## Tstd3 Thiosulfate sulfurtransferase/rhodanese-like domain-containing protein 3, Mus musculus

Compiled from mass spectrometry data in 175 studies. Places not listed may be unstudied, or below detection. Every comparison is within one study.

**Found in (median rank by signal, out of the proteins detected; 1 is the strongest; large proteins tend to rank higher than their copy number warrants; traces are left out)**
- cortex  #1600 of 6700 (1 study)
- hepatocytes  #1700 of 5300 (4 studies, 1000 to 3700)
- pluripotent stem cells  #2400 of 7000 (1 study)
- primary hepatocytes  #2100 of 4900 (2 studies, 850 to 3300)
- skeletal muscle  #2400 of 6500 (3 studies, 2100 to 4200)
- heart  #2100 of 4700 (18 studies, middle half 2000 to 2600)
- pancreas  #2800 of 7900 (1 study)
- cardiomyocytes  #2400 of 5800 (2 studies, 2100 to 2700)
- brown adipose tissue  #2400 of 5300 (7 studies, 2000 to 3000)
- heart infarct border zone  #1800 of 2900 (1 study)
- right ventricle  #2400 of 4900 (3 studies, 1700 to 3200)
- heart left ventricle  #2200 of 4200 (1 study)
- liver  #2600 of 5700 (52 studies, middle half 2300 to 3300)
- intestine  #3200 of 7800 (2 studies, 2800 to 3500)
- left ventricle  #2500 of 4800 (5 studies, 1500 to 2900)
- soleus muscle  #2500 of 4700 (2 studies, 2000 to 3100)
- mIMCD3 cells  #2800 of 5500 (1 study)
- cerebellum  #3100 of 6900 (3 studies, 2100 to 4300)
- macrophages  #2800 of 5500 (2 studies, 2600 to 3000)
- hepatoma cells  #3600 of 8600 (1 study)
- left atrium  #3000 of 5300 (2 studies, 2200 to 3700)
- striatum  #3000 of 5400 (2 studies, 2800 to 3300)
- embryonic stem cells  #3200 of 6100 (4 studies, 1600 to 4500)
- hippocampus  #3000 of 5300 (13 studies, middle half 2800 to 3600)
- astrocytes  #3300 of 6200 (1 study)
- CD8+ T cells  #3700 of 7500 (2 studies, 2900 to 4500)
- bone marrow-derived macrophages  #3500 of 6200 (3 studies, 3300 to 4400)
- hypothalamus  #3700 of 7100 (3 studies, 2300 to 4200)
- brain  #3600 of 6600 (17 studies, middle half 3000 to 4500)
- thalamus  #4200 of 8800 (1 study)
- midbrain  #3200 of 5100 (1 study)
- prefrontal cortex  #3600 of 6200 (3 studies, 3300 to 3800)
- Th17 cells  #3600 of 6000 (1 study)
- colon epithelial cells  #3900 of 6800 (3 studies, 3200 to 4000)
- kidney  #3800 of 6700 (6 studies, 3400 to 6400)
- kidney tubules  #3700 of 6100 (2 studies, 3500 to 3900)
- pancreatic cancer cells  #4000 of 7100 (1 study)
- gonadal white adipocytes  #4200 of 7600 (1 study)
- retina  #3800 of 6100 (1 study)
- BV-2 cells  #4400 of 8100 (1 study)
- intestinal epithelial cells  #4200 of 7300 (1 study)
- T cells  #4300 of 7400 (1 study)
- diaphragm  #4000 of 6100 (1 study)
- cerebral cortex  #4300 of 7000 (5 studies, 1400 to 4900)
- CD4+ T cells  #4100 of 6100 (1 study)
- pancreatic islets  #4500 of 7200 (2 studies, 4000 to 5000)
- peritoneal macrophages  #4500 of 6800 (1 study)
- MIN6 cells  #5000 of 8300 (1 study)
- adipose tissue  #4500 of 6500 (1 study)
- large intestine  #4800 of 7300 (1 study)
- colon  #5500 of 9400 (2 studies, 5400 to 5600)
- stomach  #5200 of 8000 (2 studies, 4700 to 5700)
- spinal cord stem cell cultures  #5200 of 7700 (1 study)
- embryo head  #5100 of 7400 (1 study)
- visceral adipose tissue  #5700 of 8700 (1 study)
- spleen  #5700 of 8600 (3 studies, 4600 to 5800)
- subcutaneous adipose tissue  #5900 of 8700 (1 study)

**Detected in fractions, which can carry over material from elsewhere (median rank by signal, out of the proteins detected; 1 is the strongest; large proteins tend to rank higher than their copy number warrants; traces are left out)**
- heart, mitochondria  #760 of 3000 (1 study)
- small intestinal epithelial cells, membranes  #1800 of 6400 (1 study)

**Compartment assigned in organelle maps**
- mitochondrion  liver

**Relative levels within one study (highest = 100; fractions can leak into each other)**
- left ventricle 100, right ventricle 69, left atrium 42, right atrium 38
- heart 100, brain 56, kidney 52, liver 43, down to stomach 22
- dorsal spinal cord 100, dorsal root ganglion 40

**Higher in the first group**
- LPS and IL-4 (24 h) vs naive — CD19+ B cells sorted from lymph nodes of adult C57BL/6 mice — 2.6x (n=3)
- anti-CD40 + IL-4 (40 h) vs naive — B cells purified from lymph nodes of adult C57BL/6 mice — 1.7x (n=3)
- anti-IgM (40 h) vs naive — B cells purified from lymph nodes of adult C57BL/6 mice — 1.8x (n=3)
- anti-IgM + anti-CD40 + IL-4 (40 h) vs naive — B cells purified from lymph nodes of adult C57BL/6 mice — 1.7x (n=3)
- anti-IgM + IL-4 (40 h) vs naive — B cells purified from lymph nodes of adult C57BL/6 mice — 1.6x (n=3)
- 4 weeks vs 1 week of age — brain of C57BL/6J mice — 1.8x (n=9)
- cold (6 °C) for 3 days vs thermoneutrality (30 °C) — crude mitochondrial fraction from brown adipose tissue of adult mice — quantified only in cold 3 d (n=3)
- cold (6 °C) for 7 days vs thermoneutrality (30 °C) — crude mitochondrial fraction from brown adipose tissue of adult mice — quantified only in cold 7 d (n=3)
- CD3/CD28 activation for 48 h vs non-stimulated, empty vector — primary CD4+ T cells from mice transduced with an empty vector — 1.7x (n=4)
- CYLD-deficient vs wild-type, day 3 of reprogramming — mouse embryonic fibroblasts and early iPSC colonies during reprogramming with Yamanaka factors — 2.3x (n=3)
- Ssbp1 knockout vs control — ultrapure mitochondria isolated from hearts of 17-week-old mice — 1.5x (n=5)
- Polrmt knockout vs control — Percoll-purified mitochondria from hearts of mice — 1.6x (n=9)
- Lrpprc knockout vs control at 7 weeks of age — Percoll-purified mitochondria from hearts of mice — 1.5x (n=4)
- 4 weeks vs 1 week of age — kidney of C57BL/6J mice — 2.2x (n=10)
- lanifibranor (30 mg/kg, 21 days) vs vehicle — liver of female Lal-/- (lysosomal acid lipase-deficient) mice — 2x (n=4)
- liver-specific Lonp1 knockout vs wild type — liver of mice — 2.2x (n=3)
- IgE and IL-4 vs untreated — cultured primary mouse mast cells — 2x (n=4)
- IgE and IL-33 vs untreated — cultured primary mouse mast cells — 1.9x (n=4)
- IL-4 and IL-33 vs untreated — cultured primary mouse mast cells — 2x (n=4)
- IgE, IL-4 and IL-33 vs untreated — cultured primary mouse mast cells — 1.9x (n=4)
- beta-cell Vps41 knockout vs floxed control — pancreatic islets of female mice — 1.8x (n=3)
- chronic hypoxia vs standard chow diet (normoxia) — right ventricle of adult mice — 1.6x (n=4)
- cold (5 °C) vs thermoneutral (30 °C), 3 weeks — subcutaneous white adipose tissue of male C57BL/6J mice — 4.9x (n=5)

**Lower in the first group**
- Emc3 knockout vs floxed control — brown adipose tissue of mice — 1.8x (n=3)
- Usp30 knockout vs wild type, IL-2 maintained — in vitro activated cytotoxic T lymphocytes from mouse, maintained in IL-2 — 2.3x (n=4)
- Usp30 knockout vs wild type, both restimulated with anti-CD3 for 4.5 h — in vitro activated cytotoxic T lymphocytes from mouse, maintained in IL-2 — 2.3x (n=4)
- Usp30 knockout vs wild type, both restimulated with anti-CD3 for 4.5 h plus cycloheximide — in vitro activated cytotoxic T lymphocytes from mouse, maintained in IL-2 — 1.9x (n=4)
- epiblast-like cells (48 h differentiation) vs naive embryonic stem cells, both wild type — epiblast-like cells differentiated for 48 h from mouse J1 embryonic stem cells vs naive mouse J1 embryonic stem cells cultured in 2i/LIF — 3.2x (n=3)
- cyclopiazonic acid (36 h) vs untreated — cranial motor neurons induced from mouse embryonic stem cells — 1.4x (n=2)
- advanced NASH (fibrotic) vs normal — liver of mice — 1.5x (n=8)
- Neisseria OMVs (50 µg/mL, 24 h) vs PBS — mouse macrophages in culture — 1.8x (n=3)

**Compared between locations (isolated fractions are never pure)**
- dorsal spinal cord vs dorsal root ganglia — Mus musculus — 2.5x higher (n=6)
- kidney vs liver, ZT4 — Mus musculus nuclear extract — 2.1x lower (n=3)
- kidney vs liver, ZT10 — Mus musculus nuclear extract — 3.3x lower (n=3)
- left atrium vs left ventricle — heart tissue of mice — 2.4x lower (n=3)
- liver vs brain — Mus musculus — 1.4x higher (n=2)
- lung vs liver, ZT10 — Mus musculus nuclear extract — quantified only in Liver ZT10 (n=3)
- right atrium vs right ventricle — heart tissue of mice — 1.7x lower (n=3)